Sus scrofa NOL4L Nucleolar protein 4 like [A0A287B1U5]

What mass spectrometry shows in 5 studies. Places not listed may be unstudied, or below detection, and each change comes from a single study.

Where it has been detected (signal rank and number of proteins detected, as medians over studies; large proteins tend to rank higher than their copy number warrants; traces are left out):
- pancreatic ductal organoids [#2600 of 8300 (1 study)]
- pancreas [#2800 of 6500 (2 studies, 1400 to 4100)]
- lung [#2600 of 4600 (1 study)]
- liver [#3900 of 5600 (1 study)]